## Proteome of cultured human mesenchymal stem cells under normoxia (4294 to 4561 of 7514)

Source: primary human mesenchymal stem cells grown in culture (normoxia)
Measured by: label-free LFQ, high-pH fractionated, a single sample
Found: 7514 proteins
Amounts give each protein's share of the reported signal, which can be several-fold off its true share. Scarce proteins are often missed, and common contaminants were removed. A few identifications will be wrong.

TOE1 (Target of EGR1 protein 1): 12 ppm; COMMD5 (COMM domain-containing protein 5): 12 ppm; EIF1AD (Probable RNA-binding protein EIF1AD): 12 ppm; SP3 (Transcription factor Sp3): 12 ppm; PLS1 (Plastin-1): 12 ppm; RAI1 (Retinoic acid-induced protein 1): 12 ppm; KCTD5 (BTB/POZ domain-containing protein KCTD5): 12 ppm; UQCRQ (Cytochrome b-c1 complex subunit 8): 12 ppm; MBNL2 (Muscleblind-like protein 2): 12 ppm; AK6 (Adenylate kinase isoenzyme 6): 12 ppm; PON2 (Serum paraoxonase/arylesterase 2): 12 ppm; ZNF579 (Zinc finger protein 579): 12 ppm; ARHGAP26 (Rho GTPase-activating protein 26): 12 ppm; SMPD4 (Sphingomyelin phosphodiesterase 4): 12 ppm; ODR4 (Protein odr-4 homolog): 12 ppm; RSBN1L (Lysine-specific demethylase RSBN1L): 12 ppm; AAGAB (Alpha- and gamma-adaptin-binding protein p34): 12 ppm; BRD7 (Bromodomain-containing protein 7): 12 ppm; MDP1 (Magnesium-dependent phosphatase 1): 12 ppm; ELL (RNA polymerase II elongation factor ELL): 12 ppm; SARM1 (NAD(+) hydrolase SARM1): 12 ppm; ALG13 (UDP-N-acetylglucosamine transferase subunit ALG13): 12 ppm; ARL6IP4 (ADP-ribosylation factor-like protein 6-interacting protein 4): 12 ppm; UBE2L6 (Ubiquitin/ISG15-conjugating enzyme E2 L6): 12 ppm; DNM1 (Dynamin-1): 12 ppm; SUPT4H1 (Transcription elongation factor SPT4): 12 ppm; ALS2 (Alsin): 12 ppm.
MRRF (Ribosome-recycling factor, mitochondrial): 12 ppm; RAP2B (Ras-related protein Rap-2b): 12 ppm; MTMR12 (Myotubularin-related protein 12): 12 ppm; PTGS1 (Prostaglandin G/H synthase 1): 12 ppm; TSPYL5 (Testis-specific Y-encoded-like protein 5): 12 ppm; NCK2 (Cytoplasmic protein NCK2): 12 ppm; SPIN1 (Spindlin-1): 12 ppm; NUP37 (Nucleoporin Nup37): 12 ppm; RHOB (Rho-related GTP-binding protein RhoB): 12 ppm; HAUS8 (HAUS augmin-like complex subunit 8): 12 ppm; SEMA4D (Semaphorin-4D): 12 ppm; MRPS14 (Small ribosomal subunit protein uS14m): 12 ppm; SMARCAD1 (SWI/SNF-related matrix-associated actin-dependent regulator of chromatin subfamily A containing DEAD/H box 1): 12 ppm; PSMG2 (Proteasome assembly chaperone 2): 12 ppm; ERI1 (3'-5' exoribonuclease 1): 12 ppm; CDC37L1 (Hsp90 co-chaperone Cdc37-like 1): 12 ppm; ZNF346 (Zinc finger protein 346): 12 ppm; EMC3 (ER membrane protein complex subunit 3): 12 ppm; ARL6IP1 (ADP-ribosylation factor-like protein 6-interacting protein 1): 12 ppm; GABARAPL2 (Gamma-aminobutyric acid receptor-associated protein-like 2): 12 ppm; TRAPPC9 (Trafficking protein particle complex subunit 9): 12 ppm; RPS6KB1 (Ribosomal protein S6 kinase beta-1): 12 ppm; RPS6KA4 (Ribosomal protein S6 kinase alpha-4): 12 ppm; GALNT7 (N-acetylgalactosaminyltransferase 7): 12 ppm; PLD1 (Phospholipase D1): 12 ppm; EED (Polycomb protein EED): 12 ppm; PRKD2 (Serine/threonine-protein kinase D2): 12 ppm.
AAAS (Aladin): 12 ppm; PRRX1 (Paired mesoderm homeobox protein 1): 12 ppm; ATP13A3 (Polyamine-transporting ATPase 13A3): 12 ppm; VPS50 (Syndetin): 12 ppm; BCKDHB (2-oxoisovalerate dehydrogenase subunit beta, mitochondrial): 12 ppm; ZNF460 (Zinc finger protein 460): 12 ppm; IMP3 (U3 small nucleolar ribonucleoprotein protein IMP3): 12 ppm; CHUK (Inhibitor of nuclear factor kappa-B kinase subunit alpha): 12 ppm; RNF123 (E3 ubiquitin-protein ligase RNF123): 12 ppm; FGA (Fibrinogen alpha chain): 12 ppm; PARD3 (Partitioning defective 3 homolog): 12 ppm; GPD1L (Glycerol-3-phosphate dehydrogenase 1-like protein): 12 ppm; C8orf82 (UPF0598 protein C8orf82): 12 ppm; RFC5 (Replication factor C subunit 5): 12 ppm; GTF2H2C (General transcription factor IIH subunit 2-like protein): 12 ppm; RBM12B (RNA-binding protein 12B): 12 ppm; JMJD1C (Probable JmjC domain-containing histone demethylation protein 2C): 11 ppm; ZNF609 (Zinc finger protein 609): 11 ppm; GSTZ1 (Maleylacetoacetate isomerase): 11 ppm; CCND1 (G1/S-specific cyclin-D1): 11 ppm; CAMKK2 (Calcium/calmodulin-dependent protein kinase kinase 2): 11 ppm; OGFOD1 (Prolyl 3-hydroxylase OGFOD1): 11 ppm; BRAT1 (Integrator complex assembly factor BRAT1): 11 ppm; MTM1 (Myotubularin): 11 ppm; KDM2A (Lysine-specific demethylase 2A): 11 ppm; NVL (Nuclear valosin-containing protein-like): 11 ppm; CENPC (Centromere protein C): 11 ppm.
PMF1 (Polyamine-modulated factor 1): 11 ppm; SIRT5 (NAD-dependent protein deacylase sirtuin-5, mitochondrial): 11 ppm; MRPS16 (Small ribosomal subunit protein bS16m): 11 ppm; RAB12 (Ras-related protein Rab-12): 11 ppm; HPS6 (BLOC-2 complex member HPS6): 11 ppm; TTC17 (Tetratricopeptide repeat protein 17): 11 ppm; ARHGAP22 (Rho GTPase-activating protein 22): 11 ppm; TRADD (Tumor necrosis factor receptor type 1-associated DEATH domain protein): 11 ppm; LYPLAL1 (Lysophospholipase-like protein 1): 11 ppm; NAA35 (N-alpha-acetyltransferase 35, NatC auxiliary subunit): 11 ppm; CD274 (Programmed cell death 1 ligand 1): 11 ppm; PMS1 (PMS1 protein homolog 1): 11 ppm; WASHC3 (WASH complex subunit 3): 11 ppm; CHCHD4 (Mitochondrial intermembrane space import and assembly protein 40): 11 ppm; ITGA4 (Integrin alpha-4): 11 ppm; GTF3C4 (General transcription factor 3C polypeptide 4): 11 ppm; ERCC3 (General transcription and DNA repair factor IIH helicase/translocase subunit XPB): 11 ppm; TPD52 (Tumor protein D52): 11 ppm; NBEAL2 (Neurobeachin-like protein 2): 11 ppm; DHRSX (Polyprenol dehydrogenase): 11 ppm; IGHG1 (Immunoglobulin heavy constant gamma 1): 11 ppm; GSE1 (Genetic suppressor element 1): 11 ppm; PEX3 (Peroxisomal biogenesis factor 3): 11 ppm; SPAG7 (Sperm-associated antigen 7): 11 ppm; SCOC (Short coiled-coil protein): 11 ppm; CD47 (Leukocyte surface antigen CD47): 11 ppm; SMC5 (Structural maintenance of chromosomes protein 5): 11 ppm.
ABRACL (Costars family protein ABRACL): 11 ppm; HSPA2 (Heat shock-related 70 kDa protein 2): 11 ppm; GALNS (N-acetylgalactosamine-6-sulfatase): 11 ppm; SQLE (Squalene monooxygenase): 11 ppm; MLKL (Mixed lineage kinase domain-like protein): 11 ppm; CCDC91 (Coiled-coil domain-containing protein 91): 11 ppm; GNB1L (Guanine nucleotide-binding protein subunit beta-like protein 1): 11 ppm; BCAT2 (Branched-chain-amino-acid aminotransferase, mitochondrial): 11 ppm; PTTG1IP (Pituitary tumor-transforming gene 1 protein-interacting protein): 11 ppm; FDX2 (Ferredoxin-2, mitochondrial): 11 ppm; CREB1 (Cyclic AMP-responsive element-binding protein 1): 11 ppm; TTC38 (Tetratricopeptide repeat protein 38): 11 ppm; CLN5 (Bis(monoacylglycero)phosphate synthase CLN5): 11 ppm; SPC25 (Kinetochore protein Spc25): 11 ppm; ISOC1 (Isochorismatase domain-containing protein 1): 11 ppm; RHOT1 (Mitochondrial Rho GTPase 1): 11 ppm; CDK7 (Cyclin-dependent kinase 7): 11 ppm; POGLUT1 (Protein O-glucosyltransferase 1): 11 ppm; DAXX (Death domain-associated protein 6): 11 ppm; RBIS (Ribosomal biogenesis factor): 11 ppm; CTU2 (Cytoplasmic tRNA 2-thiolation protein 2): 11 ppm; PTPN13 (Tyrosine-protein phosphatase non-receptor type 13): 11 ppm; OSBPL1A (Oxysterol-binding protein-related protein 1): 11 ppm; NEU1 (Sialidase-1): 11 ppm; ZNF830 (Zinc finger protein 830): 11 ppm; FBXO22 (F-box only protein 22): 11 ppm; MTFR1L (Mitochondrial fission regulator 1-like): 11 ppm.
CHTF18 (Chromosome transmission fidelity protein 18 homolog): 11 ppm; DPH5 (Diphthine methyl ester synthase): 11 ppm; GNL3L (Guanine nucleotide-binding protein-like 3-like protein): 11 ppm; ELANE (Neutrophil elastase): 11 ppm; EYA3 (Protein phosphatase EYA3): 11 ppm; SELL (L-selectin): 11 ppm; NECAP1 (Adaptin ear-binding coat-associated protein 1): 11 ppm; HEG1 (Protein HEG homolog 1): 11 ppm; APOB (Apolipoprotein B-100): 11 ppm; MBD1 (Methyl-CpG-binding domain protein 1): 11 ppm; NAT1 (Arylamine N-acetyltransferase 1): 11 ppm; IQSEC1 (IQ motif and SEC7 domain-containing protein 1): 11 ppm; ANKZF1 (tRNA endonuclease ANKZF1): 11 ppm; JUNB (Transcription factor JunB): 11 ppm; HMG20A (High mobility group protein 20A): 11 ppm; SATB1 (DNA-binding protein SATB1): 11 ppm; TELO2 (Telomere length regulation protein TEL2 homolog): 11 ppm; ZFHX4 (Zinc finger homeobox protein 4): 11 ppm; ABLIM1 (Actin-binding LIM protein 1): 11 ppm; ZCCHC3 (Zinc finger CCHC domain-containing protein 3): 11 ppm; HEATR6 (HEAT repeat-containing protein 6): 11 ppm; SMG6 (Telomerase-binding protein EST1A): 11 ppm; CISD3 (CDGSH iron-sulfur domain-containing protein 3, mitochondrial): 11 ppm; MLST8 (Target of rapamycin complex subunit LST8): 11 ppm; HMGN4 (High mobility group nucleosome-binding domain-containing protein 4): 11 ppm; CTIF (CBP80/20-dependent translation initiation factor): 11 ppm; CARD19 (Caspase recruitment domain-containing protein 19): 11 ppm.
FPGS (Folylpolyglutamate synthase, mitochondrial): 11 ppm; GLUD2 (Glutamate dehydrogenase 2, mitochondrial): 11 ppm; METTL5 (rRNA N(6)-adenosine-methyltransferase METTL5): 11 ppm; GCDH (Glutaryl-CoA dehydrogenase, mitochondrial): 11 ppm; POLD3 (DNA polymerase delta subunit 3): 11 ppm; SS18L2 (SS18-like protein 2): 11 ppm; MYO1G (Unconventional myosin-Ig): 11 ppm; UTP25 (U3 small nucleolar RNA-associated protein 25 homolog): 11 ppm; ANO3 (Anoctamin-3): 11 ppm; DPH2 (2-(3-amino-3-carboxypropyl)histidine synthase subunit 2): 11 ppm; UBN2 (Ubinuclein-2): 11 ppm; SF3B6 (Splicing factor 3B subunit 6): 11 ppm; RPAIN (RPA-interacting protein): 11 ppm; PLEKHF2 (Pleckstrin homology domain-containing family F member 2): 11 ppm; GPATCH11 (G patch domain-containing protein 11): 11 ppm; PAK1IP1 (p21-activated protein kinase-interacting protein 1): 11 ppm; TMEM209 (Transmembrane protein 209): 11 ppm; STARD7 (StAR-related lipid transfer protein 7, mitochondrial): 11 ppm; NSRP1 (Nuclear speckle splicing regulatory protein 1): 11 ppm; UNC13D (Protein unc-13 homolog D): 11 ppm; ZFAND6 (AN1-type zinc finger protein 6): 11 ppm; RELB (Transcription factor RelB): 11 ppm; MRM3 (rRNA methyltransferase 3, mitochondrial): 11 ppm; CASKIN2 (Caskin-2): 11 ppm; PLEKHA2 (Pleckstrin homology domain-containing family A member 2): 11 ppm; CTU1 (Cytoplasmic tRNA 2-thiolation protein 1): 11 ppm; MED16 (Mediator of RNA polymerase II transcription subunit 16): 11 ppm.
TRAPPC12 (Trafficking protein particle complex subunit 12): 11 ppm; ZNF280C (Zinc finger protein 280C): 11 ppm; MTPAP (Poly(A) RNA polymerase, mitochondrial): 11 ppm; SERPINB8 (Serpin B8): 11 ppm; EXOC6 (Exocyst complex component 6): 11 ppm; SS18 (Protein SSXT): 11 ppm; CAPN15 (Calpain-15): 11 ppm; STAG1 (Cohesin subunit SA-1): 11 ppm; GAN (Gigaxonin): 11 ppm; POLR3E (DNA-directed RNA polymerase III subunit RPC5): 11 ppm; FER1L4 (Fer-1-like protein 4): 11 ppm; PDZD8 (PDZ domain-containing protein 8): 11 ppm; GTPBP10 (GTP-binding protein 10): 11 ppm; BAIAP2 (BAR/IMD domain-containing adapter protein 2): 11 ppm; ZNF24 (Zinc finger protein 24): 11 ppm; MIER1 (Mesoderm induction early response protein 1): 11 ppm; LYRM7 (Complex III assembly factor LYRM7): 11 ppm; NCKIPSD (NCK-interacting protein with SH3 domain): 11 ppm; ARMC8 (Armadillo repeat-containing protein 8): 11 ppm; ZFAND5 (AN1-type zinc finger protein 5): 11 ppm; PLA2G4A (Cytosolic phospholipase A2): 11 ppm; AFTPH (Aftiphilin): 11 ppm; GLIPR1 (Glioma pathogenesis-related protein 1): 11 ppm; NAA30 (N-alpha-acetyltransferase 30): 11 ppm; SLC25A1 (Tricarboxylate transport protein, mitochondrial): 11 ppm; GABARAP (Gamma-aminobutyric acid receptor-associated protein): 11 ppm; VTN (Vitronectin): 11 ppm.
CREG1 (Protein CREG1): 11 ppm; DDX31 (ATP-dependent DNA helicase DDX31): 11 ppm; TASOR2 (Protein TASOR 2): 11 ppm; PIP4P1 (Type 1 phosphatidylinositol 4,5-bisphosphate 4-phosphatase): 11 ppm; RALBP1 (RalA-binding protein 1): 11 ppm; PRAM1 (PML-RARA-regulated adapter molecule 1): 11 ppm; ATF7IP (Activating transcription factor 7-interacting protein 1): 11 ppm; CDKN2A (Cyclin-dependent kinase inhibitor 2A): 11 ppm; JMJD6 (Bifunctional arginine demethylase and lysyl-hydroxylase JMJD6): 11 ppm; ISG15 (Ubiquitin-like protein ISG15): 11 ppm; ERAP2 (Endoplasmic reticulum aminopeptidase 2): 11 ppm; COX7C (Cytochrome c oxidase subunit 7C, mitochondrial): 11 ppm; MSRB2 (Methionine-R-sulfoxide reductase B2, mitochondrial): 11 ppm; LAIR1 (Leukocyte-associated immunoglobulin-like receptor 1): 11 ppm; PPP2R5C (Serine/threonine-protein phosphatase 2A 56 kDa regulatory subunit gamma isoform): 11 ppm; ATF7 (Cyclic AMP-dependent transcription factor ATF-7): 11 ppm; NFAT5 (Nuclear factor of activated T-cells 5): 11 ppm; CCDC186 (Coiled-coil domain-containing protein 186): 11 ppm; GAMT (Guanidinoacetate N-methyltransferase): 11 ppm; RCHY1 (RING finger and CHY zinc finger domain-containing protein 1): 11 ppm; HBA1 (Hemoglobin subunit alpha): 11 ppm; MED13 (Mediator of RNA polymerase II transcription subunit 13): 11 ppm; FBXO30 (F-box only protein 30): 11 ppm; SUPV3L1 (ATP-dependent RNA helicase SUPV3L1, mitochondrial): 11 ppm; LIMK1 (LIM domain kinase 1): 10 ppm; MFN1 (Mitofusin-1): 10 ppm; INTS4 (Integrator complex subunit 4): 10 ppm.
NAGLU (Alpha-N-acetylglucosaminidase): 10 ppm; INPP4A (Inositol polyphosphate-4-phosphatase type I A): 10 ppm; PTK2 (Focal adhesion kinase 1): 10 ppm; MRPL30 (Large ribosomal subunit protein uL30m): 10 ppm; DMD (Dystrophin): 10 ppm; ZNF384 (Zinc finger protein 384): 10 ppm; PHACTR4 (Phosphatase and actin regulator 4): 10 ppm; COL14A1 (Collagen alpha-1(XIV) chain): 10 ppm; INO80B (INO80 complex subunit B): 10 ppm; ZFYVE19 (Abscission/NoCut checkpoint regulator): 10 ppm; KIFC1 (Kinesin-like protein KIFC1): 10 ppm; THG1L (Probable tRNA(His) guanylyltransferase): 10 ppm; CAPN5 (Calpain-5): 10 ppm; INA (Alpha-internexin): 10 ppm; RTN3 (Reticulon-3): 10 ppm; IPO13 (Importin-13): 10 ppm; LSM8 (U6 snRNA-associated Sm-like protein LSm8): 10 ppm; SENP3 (Sentrin-specific protease 3): 10 ppm; GSPT2 (Eukaryotic peptide chain release factor GTP-binding subunit ERF3B): 10 ppm; AMT (Aminomethyltransferase, mitochondrial): 10 ppm; SETDB1 (Histone-lysine N-methyltransferase SETDB1): 10 ppm; NDC1 (Nucleoporin NDC1): 10 ppm; SERF2 (Small EDRK-rich factor 2): 10 ppm; UBAP1 (Ubiquitin-associated protein 1): 10 ppm; RAB24 (Ras-related protein Rab-24): 10 ppm.